== Uncharacterized protein (CHLRE_08g358556v5) in Chlamydomonas reinhardtii ==

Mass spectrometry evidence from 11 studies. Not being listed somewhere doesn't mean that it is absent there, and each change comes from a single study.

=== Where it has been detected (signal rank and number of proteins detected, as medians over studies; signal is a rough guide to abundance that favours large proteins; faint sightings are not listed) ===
cultured cells  no. 480 of 2600 (9 studies, middle half 350 to 560)

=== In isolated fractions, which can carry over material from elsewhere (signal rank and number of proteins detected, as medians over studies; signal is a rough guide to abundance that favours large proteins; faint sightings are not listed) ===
culture medium  no. 53 of 450 (1 study)
cultured cells, thylakoids  no. 460 of 2200 (1 study)